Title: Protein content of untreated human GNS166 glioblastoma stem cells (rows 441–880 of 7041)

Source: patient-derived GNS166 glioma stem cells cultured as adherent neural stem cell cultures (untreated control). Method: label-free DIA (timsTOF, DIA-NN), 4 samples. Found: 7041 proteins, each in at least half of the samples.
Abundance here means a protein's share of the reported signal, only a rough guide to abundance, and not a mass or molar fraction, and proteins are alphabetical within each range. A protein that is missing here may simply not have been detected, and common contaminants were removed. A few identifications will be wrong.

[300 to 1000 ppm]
Gene name	Protein
AARS1	Alanine--tRNA ligase, cytoplasmic
ACAT2	Acetyl-CoA acetyltransferase, cytosolic
ACIN1	Apoptotic chromatin condensation inducer in the nucleus
ACO2	Aconitate hydratase, mitochondrial
ACOT7	Cytosolic acyl coenzyme A thioester hydrolase
ACSL3	Fatty acid CoA ligase Acsl3
ACTBL2	Beta-actin-like protein 2
ACTR2	Actin-related protein 2
ADH5	Alcohol dehydrogenase class-3
ADRM1	Proteasomal ubiquitin receptor ADRM1
AIFM1	Apoptosis-inducing factor 1, mitochondrial
AIMP2	Aminoacyl tRNA synthase complex-interacting multifunctional protein 2
ALCAM	CD166 antigen
ALDH18A1	Delta-1-pyrroline-5-carboxylate synthase
ANXA6	Annexin A6
AP2A1	AP-2 complex subunit alpha-1
APEH	Acylamino-acid-releasing enzyme
ARCN1	Coatomer subunit delta
ARF1	ADP-ribosylation factor 1
ARHGDIA	Rho GDP-dissociation inhibitor 1
ARL6IP1	ADP-ribosylation factor-like protein 6-interacting protein 1
ARPC2	Actin-related protein 2/3 complex subunit 2
ARPC3	Actin-related protein 2/3 complex subunit 3
ATP1B3	Sodium/potassium-transporting ATPase subunit beta-3
ATP5MG	ATP synthase F(0) complex subunit g, mitochondrial
BCAP31	B-cell receptor-associated protein 31
BLMH	Bleomycin hydrolase
CALD1	Caldesmon
CAMK2D	Calcium/calmodulin-dependent protein kinase type II subunit delta
CAPRIN1	Caprin-1
CAST	Calpastatin
CCDC71	Coiled-coil domain-containing protein 71
CCT5	T-complex protein 1 subunit epsilon
CDC42	Cell division control protein 42 homolog
CISD2	CDGSH iron-sulfur domain-containing protein 2
CLUH	Clustered mitochondria protein homolog
COPA	Coatomer subunit alpha
CSNK2A1	Casein kinase II subunit alpha
CTBP1	C-terminal-binding protein 1
CTNNBL1	Beta-catenin-like protein 1
CTNND1	Catenin delta-1
CTPS1	CTP synthase 1
CUTA	Protein CutA
DBN1	Drebrin
DDB1	DNA damage-binding protein 1
DDT	D-dopachrome decarboxylase
DDX1	ATP-dependent RNA helicase DDX1
DDX21	Nucleolar RNA helicase 2
DLST	Dihydrolipoyllysine-residue succinyltransferase component of 2-oxoglutarate dehydrogenase complex, mitochondrial
DNAJA1	DnaJ homolog subfamily A member 1
DNAJB1	DnaJ homolog subfamily B member 1
DNM1L	Dynamin-1-like protein
DNM2	Dynamin-2
DNMT1	DNA (cytosine-5)-methyltransferase 1
DPM1	Dolichol-phosphate mannosyltransferase subunit 1
DYNLL1	Dynein light chain 1, cytoplasmic
ECPAS	Proteasome adapter and scaffold protein ECM29
EEF1B2	Elongation factor 1-beta
EIF2S1	Eukaryotic translation initiation factor 2 subunit 1
EIF2S2	Eukaryotic translation initiation factor 2 subunit 2
EIF3F	Eukaryotic translation initiation factor 3 subunit F
EIF3L	Eukaryotic translation initiation factor 3 subunit L
EIF3M	Eukaryotic translation initiation factor 3 subunit M
EIF4A3	Eukaryotic initiation factor 4A-III
EIF4E	Eukaryotic translation initiation factor 4E
EIF4G1	Eukaryotic translation initiation factor 4 gamma 1
EIF4G2	Eukaryotic translation initiation factor 4 gamma 2
EIF5	Eukaryotic translation initiation factor 5
ELOB	Elongin-B
ERP29	Endoplasmic reticulum resident protein 29
ERP44	Endoplasmic reticulum resident protein 44
ESD	S-formylglutathione hydrolase
EWSR1	RNA-binding protein EWS
FEN1	Flap endonuclease 1
FKBP4	Peptidyl-prolyl cis-trans isomerase FKBP4
FLII	Protein flightless-1 homolog
FXR1	RNA-binding protein FXR1
GLUD1	Glutamate dehydrogenase 1, mitochondrial
GMPS	GMP synthase [glutamine-hydrolyzing]
GNAI3	Guanine nucleotide-binding protein G(i) subunit alpha-3
GNG12	Guanine nucleotide-binding protein G(I)/G(S)/G(O) subunit gamma-12
GPD2	Glycerol-3-phosphate dehydrogenase, mitochondrial
GRHPR	Glyoxylate reductase/hydroxypyruvate reductase
GSR	Glutathione reductase, mitochondrial
GTF2I	General transcription factor II-I
HAT1	Histone acetyltransferase type B catalytic subunit
HINT1	Adenosine 5'-monophosphoramidase HINT1
HLA-C	HLA class I histocompatibility antigen, C alpha chain
HM13	Signal peptide peptidase
HMGN3	High mobility group nucleosome-binding domain-containing protein 3
HNRNPA0	Heterogeneous nuclear ribonucleoprotein A0
HSD17B12	Very-long-chain 3-oxoacyl-CoA reductase
HSD17B4	Peroxisomal multifunctional enzyme type 2
HSP90AB2P	Putative heat shock protein HSP 90-beta 2
HSP90AB4P	Putative heat shock protein HSP 90-beta 4
HSPA4L	Heat shock 70 kDa protein 4L
HSPH1	Heat shock protein 105 kDa
HUWE1	E3 ubiquitin-protein ligase HUWE1
IDH2	Isocitrate dehydrogenase [NADP], mitochondrial
IPO5	Importin-5
IPO7	Importin-7
KATNAL2	Katanin p60 ATPase-containing subunit A-like 2
KPNA2	Importin subunit alpha-1
LMNB2	Lamin-B2
LUC7L2	Putative RNA-binding protein Luc7-like 2
MAPK1	Mitogen-activated protein kinase 1
MAPRE1	Microtubule-associated protein RP/EB family member 1
MRPL16	Large ribosomal subunit protein uL16m
MRPS7	Small ribosomal subunit protein uS7m
MTCH2	Mitochondrial carrier homolog 2
MTHFD1	C-1-tetrahydrofolate synthase, cytoplasmic
MYEF2	Myelin expression factor 2
MYG1	MYG1 exonuclease
MYO1C	Unconventional myosin-Ic
MYOF	Myoferlin
NACA	Nascent polypeptide-associated complex subunit alpha, muscle-specific form
NARS1	Asparagine--tRNA ligase, cytoplasmic
NCBP1	Nuclear cap-binding protein subunit 1
NCEH1	Neutral cholesterol ester hydrolase 1
NNT	NAD(P) transhydrogenase, mitochondrial
NPEPPS	Puromycin-sensitive aminopeptidase
NQO1	NAD(P)H dehydrogenase [quinone] 1
NT5E	5'-nucleotidase
NTMT1	N-terminal Xaa-Pro-Lys N-methyltransferase 1
NUDC	Nuclear migration protein nudC
OLA1	Obg-like ATPase 1
OXSR1	Serine/threonine-protein kinase OSR1
PALLD	Palladin
PDE1C	Dual specificity calcium/calmodulin-dependent 3',5'-cyclic nucleotide phosphodiesterase 1C
PDLIM7	PDZ and LIM domain protein 7
PGM1	Phosphoglucomutase-1
PGM3	Phosphoacetylglucosamine mutase
PHB1	Prohibitin 1
PHGDH	D-3-phosphoglycerate dehydrogenase
POFUT1	GDP-fucose protein O-fucosyltransferase 1
PPME1	Protein phosphatase methylesterase 1
PPP1CB	Serine/threonine-protein phosphatase PP1-beta catalytic subunit
PPP3CA	Protein phosphatase 3 catalytic subunit alpha
PRDX5	Peroxiredoxin-5, mitochondrial
PRKAR1A	cAMP-dependent protein kinase type I-alpha regulatory subunit
PRMT1	Protein arginine N-methyltransferase 1
PRPF19	Pre-mRNA-processing factor 19
PRPF8	Pre-mRNA-processing-splicing factor 8
PSMA1	Proteasome subunit alpha type-1
PSMA7	Proteasome subunit alpha type-7
PSMB4	Proteasome subunit beta type-4
PSMC1	26S proteasome regulatory subunit 4
PSMD11	26S proteasome non-ATPase regulatory subunit 11
PSMD12	26S proteasome non-ATPase regulatory subunit 12
PSMD13	26S proteasome non-ATPase regulatory subunit 13
PSME1	Proteasome activator complex subunit 1
PTPA	Serine/threonine-protein phosphatase 2A activator
QARS1	Glutamine--tRNA ligase
RAB2A	Ras-related protein Rab-2A
RAB5C	Ras-related protein Rab-5C
RALA	Ras-related protein Ral-A
RARS1	Arginine--tRNA ligase, cytoplasmic
RBM14	RNA-binding protein 14
RBM8A	RNA-binding protein 8A
RDH11	Retinol dehydrogenase 11
REEP5	Receptor expression-enhancing protein 5
RFC5	Replication factor C subunit 5
RHOC	Rho-related GTP-binding protein RhoC
RPL36A	Large ribosomal subunit protein eL42
RPS12	Small ribosomal subunit protein eS12
RPS15	Small ribosomal subunit protein uS19
RPS26	Small ribosomal subunit protein eS26
RUVBL2	RuvB-like 2
S100A11	Protein S100-A11
SAMM50	Sorting and assembly machinery component 50 homolog
SCCPDH	Saccharopine dehydrogenase-like oxidoreductase
SEC61B	Protein transport protein Sec61 subunit beta
SEPTIN9	Septin-9
SERPINB6	Serpin B6
SERPINH1	Serpin H1
SET	Protein SET
SF3B2	Splicing factor 3B subunit 2
SF3B3	Splicing factor 3B subunit 3
SFXN1	Sideroflexin-1
SHMT2	Serine hydroxymethyltransferase, mitochondrial
SLC3A2	Amino acid transporter heavy chain SLC3A2
SLC4A7	Sodium bicarbonate cotransporter 3
SMS	Spermine synthase
SMU1	WD40 repeat-containing protein SMU1
SNRNP200	U5 small nuclear ribonucleoprotein 200 kDa helicase
SNRPA1	U2 small nuclear ribonucleoprotein A'
SNRPE	Small nuclear ribonucleoprotein E
SOD2	Superoxide dismutase [Mn], mitochondrial
SPCS2	Signal peptidase complex subunit 2
SPTAN1	Spectrin alpha chain, non-erythrocytic 1
SPTBN1	Spectrin beta chain, non-erythrocytic 1
SQSTM1	Sequestosome-1
SRM	Spermidine synthase
SRP14	Signal recognition particle 14 kDa protein
SRSF10	Serine/arginine-rich splicing factor 10
SRSF3	Serine/arginine-rich splicing factor 3
SRSF4	Serine/arginine-rich splicing factor 4
SRSF7	Serine/arginine-rich splicing factor 7
ST13	Hsc70-interacting protein
STT3B	Dolichyl-diphosphooligosaccharide--protein glycosyltransferase subunit STT3B
SUB1	Activated RNA polymerase II transcriptional coactivator p15
TARS1	Threonine--tRNA ligase 1, cytoplasmic
THRAP3	Thyroid hormone receptor-associated protein 3
TIMM50	Mitochondrial import inner membrane translocase subunit TIM50
TNPO1	Transportin-1
TOMM22	Mitochondrial import receptor subunit TOM22 homolog
TOMM34	Mitochondrial import receptor subunit TOM34
TOP1	DNA topoisomerase 1
TOP2A	DNA topoisomerase 2-alpha
TOP2B	DNA topoisomerase 2-beta
TPD52L2	Tumor protein D54
TRA2B	Transformer-2 protein homolog beta
TXN	Thioredoxin
TXNL1	Thioredoxin-like protein 1
U2SURP	U2 snRNP-associated SURP motif-containing protein
UBE2V1	Ubiquitin-conjugating enzyme E2 variant 1
UBE2V2	Ubiquitin-conjugating enzyme E2 variant 2
UBQLN1	Ubiquilin-1
UBR4	E3 ubiquitin-protein ligase UBR4
UQCRC2	Cytochrome b-c1 complex subunit 2, mitochondrial
VARS1	Valine--tRNA ligase
VBP1	Prefoldin subunit 3
VPS4B	Vacuolar protein sorting-associated protein 4B
WNK1	Serine/threonine-protein kinase WNK1

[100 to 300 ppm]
Gene name	Protein name
ABCF1	ATP-binding cassette sub-family F member 1
ACAA1	3-ketoacyl-CoA thiolase, peroxisomal
ACOT9	Acyl-coenzyme A thioesterase 9, mitochondrial
ACTR3	Actin-related protein 3
ANP32E	Acidic leucine-rich nuclear phosphoprotein 32 family member E
AP1G1	AP-1 complex subunit gamma-1
APMAP	Adipocyte plasma membrane-associated protein
APRT	Adenine phosphoribosyltransferase
ARHGEF2	Rho guanine nucleotide exchange factor 2
ARPC1A	Actin-related protein 2/3 complex subunit 1A
ATIC	Bifunctional purine biosynthesis protein ATIC
ATP2A2	Sarcoplasmic/endoplasmic reticulum calcium ATPase 2
ATP5MK	ATP synthase F(0) complex subunit k, mitochondrial
ATP6AP1	V-type proton ATPase subunit S1
ATP6V1A	V-type proton ATPase catalytic subunit A
ATP6V1B2	V-type proton ATPase subunit B, brain isoform
ATP6V1G1	V-type proton ATPase subunit G 1
AXL	Tyrosine-protein kinase receptor UFO
BAG6	Large proline-rich protein BAG6
BUB3	Mitotic checkpoint protein BUB3
BZW2	eIF5-mimic protein 1
CACYBP	Calcyclin-binding protein
CADM1	Cell adhesion molecule 1
CALB1	Calbindin
CALU	Calumenin
CAPN2	Calpain-2 catalytic subunit
CARS1	Cysteine--tRNA ligase, cytoplasmic
CBR1	Carbonyl reductase [NADPH] 1
CD151	CD151 antigen
CD2AP	CD2-associated protein
CD9	CD9 antigen
CDK1	Cyclin-dependent kinase 1
CENPV	Centromere protein V
CERS2	Ceramide synthase 2
CIRBP	Cold-inducible RNA-binding protein
CKAP4	Cytoskeleton-associated protein 4
CKAP5	Cytoskeleton-associated protein 5
COLGALT1	Procollagen galactosyltransferase 1
COPB1	Coatomer subunit beta
COPB2	Coatomer subunit beta'
CPNE1	Copine-1
CSRP2	Cysteine and glycine-rich protein 2
CTNNB1	Catenin beta-1
CYB5R1	NADH-cytochrome b5 reductase 1
CYC1	Cytochrome c1, heme protein, mitochondrial
DCXR	L-xylulose reductase
DECR1	2,4-dienoyl-CoA reductase [(3E)-enoyl-CoA-producing], mitochondrial
DLD	Dihydrolipoyl dehydrogenase, mitochondrial
DNM3	Dynamin-3
DST	Dystonin
ECI2	Enoyl-CoA delta isomerase 2
EFTUD2	116 kDa U5 small nuclear ribonucleoprotein component
EIF4H	Eukaryotic translation initiation factor 4H
ETFB	Electron transfer flavoprotein subunit beta
FADS2	Acyl-CoA 6-desaturase
FAF2	FAS-associated factor 2
FAM120A	Constitutive coactivator of PPAR-gamma-like protein 1
FKBP10	Peptidyl-prolyl cis-trans isomerase FKBP10
FKBP3	Peptidyl-prolyl cis-trans isomerase FKBP3
FLNB	Filamin-B
G3BP2	Ras GTPase-activating protein-binding protein 2
GAR1	H/ACA ribonucleoprotein complex subunit 1
GARS1	Glycine--tRNA ligase
GART	Trifunctional purine biosynthetic protein adenosine-3
GCLM	Glutamate--cysteine ligase regulatory subunit
GET3	ATPase GET3
GFPT1	Glutamine--fructose-6-phosphate aminotransferase [isomerizing] 1
GGH	Gamma-glutamyl hydrolase
GNAS	Guanine nucleotide-binding protein G(s) subunit alpha isoforms XLas
GPAA1	GPI-anchor transamidase component GPAA1
GPX4	Phospholipid hydroperoxide glutathione peroxidase GPX4
GSTO1	Glutathione S-transferase omega-1
H1-10	Histone H1.10
HCCS	Holocytochrome c-type synthase
HCFC1	Host cell factor 1
HMGB3	High mobility group protein B3
HNRNPUL1	Heterogeneous nuclear ribonucleoprotein U-like protein 1
HPCAL1	Hippocalcin-like protein 1
HSD17B10	3-hydroxyacyl-CoA dehydrogenase type-2
HYOU1	Hypoxia up-regulated protein 1
IDE	Insulin-degrading enzyme
IDH3A	Isocitrate dehydrogenase [NAD] subunit alpha, mitochondrial
IDH3B	Isocitrate dehydrogenase [NAD] subunit beta, mitochondrial
IDH3G	Isocitrate dehydrogenase [NAD] subunit gamma, mitochondrial
IDI1	Isopentenyl-diphosphate Delta-isomerase 1
IMMT	MICOS complex subunit MIC60
KIF23	Kinesin-like protein KIF23
KIF5B	Kinesin-1 heavy chain
KPNA4	Importin subunit alpha-3
LARP1	La-related protein 1
LMAN2	Vesicular integral-membrane protein VIP36
LNPEP	Leucyl-cystinyl aminopeptidase
LPIN1	Phosphatidate phosphatase LPIN1
LRPPRC	Leucine-rich PPR motif-containing protein, mitochondrial
LRRC47	Leucine-rich repeat-containing protein 47
LSM4	U6 snRNA-associated Sm-like protein LSm4
LTA4H	Leukotriene A-4 hydrolase
MACF1	Microtubule-actin cross-linking factor 1, isoforms 1/2/3/4/5
MAN2A1	Alpha-mannosidase 2
MARS1	Methionine--tRNA ligase, cytoplasmic
MAVS	Mitochondrial antiviral-signaling protein
MCM4	DNA replication licensing factor MCM4
MCM5	DNA replication licensing factor MCM5
MCM7	DNA replication licensing factor MCM7
MMUT	Methylmalonyl-CoA mutase, mitochondrial
MRPL19	Large ribosomal subunit protein bL19m
MSH2	DNA mismatch repair protein Msh2
MSH6	DNA mismatch repair protein Msh6
MT-ATP6	ATP synthase F(0) complex subunit a
MYL12A	Myosin regulatory light chain 12A
NAA15	N-alpha-acetyltransferase 15, NatA auxiliary subunit
NAA25	N-alpha-acetyltransferase 25, NatB auxiliary subunit
NAMPT	Nicotinamide phosphoribosyltransferase
NANS	N-acetylneuraminate-9-phosphate synthase
NAP1L4	Nucleosome assembly protein 1-like 4
NAPA	Alpha-soluble NSF attachment protein
NAXE	NAD(P)H-hydrate epimerase
NDUFA9	NADH dehydrogenase [ubiquinone] 1 alpha subcomplex subunit 9, mitochondrial
NIPSNAP1	Protein NipSnap homolog 1
NOP58	Nucleolar protein 58
NUP205	Nuclear pore complex protein Nup205
OCIAD2	OCIA domain-containing protein 2
OSBP	Oxysterol-binding protein 1
PAFAH1B1	Platelet-activating factor acetylhydrolase IB subunit beta
PAK2	Serine/threonine-protein kinase PAK 2
PARK7	Parkinson disease protein 7
PDCD6IP	Programmed cell death 6-interacting protein
PFKL	ATP-dependent 6-phosphofructokinase, liver type
PFKM	ATP-dependent 6-phosphofructokinase, muscle type
PFN2	Profilin-2
PGLS	6-phosphogluconolactonase
PGRMC2	Membrane-associated progesterone receptor component 2
PLIN3	Perilipin-3
PNP	Purine nucleoside phosphorylase
POLDIP3	Polymerase delta-interacting protein 3
PON2	Serum paraoxonase/arylesterase 2
POR	NADPH--cytochrome P450 reductase
PPA1	Inorganic pyrophosphatase
PPA2	Inorganic pyrophosphatase 2, mitochondrial
PPAT	Amidophosphoribosyltransferase
PSMA5	Proteasome subunit alpha type-5
PSMB1	Proteasome subunit beta type-1
PSMB3	Proteasome subunit beta type-3
PSMB5	Proteasome subunit beta type-5
PSMC2	26S proteasome regulatory subunit 7
PSMD1	26S proteasome non-ATPase regulatory subunit 1
PSMD7	26S proteasome non-ATPase regulatory subunit 7
PTGR1	Prostaglandin reductase 1
RAB11B	Ras-related protein Rab-11B
RAB21	Ras-related protein Rab-21
RALY	RNA-binding protein Raly
RANBP1	Ran-specific GTPase-activating protein
RBM12	RNA-binding protein 12
RBM3	RNA-binding protein 3
RBM39	RNA-binding protein 39
RCC2	Protein RCC2
RDX	Radixin
RER1	Protein RER1
RHEB	GTP-binding protein Rheb
RPA1	Replication protein A 70 kDa DNA-binding subunit
RPLP2	Large ribosomal subunit protein P2
RPRD1B	Regulation of nuclear pre-mRNA domain-containing protein 1B
RRM2	Ribonucleoside-diphosphate reductase subunit M2
RSL1D1	Ribosomal L1 domain-containing protein 1
RSU1	Ras suppressor protein 1
RTN3	Reticulon-3
RTRAF	RNA transcription, translation and transport factor protein
SARNP	SAP domain-containing ribonucleoprotein
SCAMP3	Secretory carrier-associated membrane protein 3
SDHB	Succinate dehydrogenase [ubiquinone] iron-sulfur subunit, mitochondrial
SEC23B	Protein transport protein Sec23B
SEC31A	Protein transport protein Sec31A
SEC63	Translocation protein SEC63 homolog
SEPTIN11	Septin-11
SEPTIN7	Septin-7
SERBP1	SERPINE1 mRNA-binding protein 1
SLC12A2	Solute carrier family 12 member 2
SLC25A11	Mitochondrial 2-oxoglutarate/malate carrier protein
SLC25A24	Mitochondrial adenyl nucleotide antiporter SLC25A24
SLC2A3	Solute carrier family 2, facilitated glucose transporter member 3
SMAP1	Stromal membrane-associated protein 1
SNRPD2	Small nuclear ribonucleoprotein Sm D2
SNU13	NHP2-like protein 1
SOD1	Superoxide dismutase [Cu-Zn]
SRSF9	Serine/arginine-rich splicing factor 9
STAT1	Signal transducer and activator of transcription 1-alpha/beta
STMN1	Stathmin
STOML2	Stomatin-like protein 2, mitochondrial
STT3A	Dolichyl-diphosphooligosaccharide--protein glycosyltransferase subunit STT3A
SUMO2	Small ubiquitin-related modifier 2
TAPBP	Tapasin
TFAM	Transcription factor A, mitochondrial
TIMM44	Mitochondrial import inner membrane translocase subunit TIM44
TIPRL	TIP41-like protein
TMED7	Transmembrane emp24 domain-containing protein 7
TMEM201	Transmembrane protein 201
TMX1	Thioredoxin-related transmembrane protein 1
TOMM70	Mitochondrial import receptor subunit TOM70
TSN	Translin
TSPO	Translocator protein
TTLL12	Tubulin--tyrosine ligase-like protein 12
UBA6	Ubiquitin-like modifier-activating enzyme 6
UBE2M	NEDD8-conjugating enzyme Ubc12
UFD1	Ubiquitin recognition factor in ER-associated degradation protein 1
UGP2	UTP--glucose-1-phosphate uridylyltransferase
UMPS	Uridine 5'-monophosphate synthase
UQCRC1	Cytochrome b-c1 complex subunit 1, mitochondrial
USO1	General vesicular transport factor p115
VAMP3	Vesicle-associated membrane protein 3
VMA21	Vacuolar ATPase assembly integral membrane protein VMA21
VPS29	Vacuolar protein sorting-associated protein 29
VPS35	Vacuolar protein sorting-associated protein 35
XPO7	Exportin-7
XRN2	5'-3' exoribonuclease 2
YWHAG	14-3-3 protein gamma
ZNF207	BUB3-interacting and GLEBS motif-containing protein ZNF207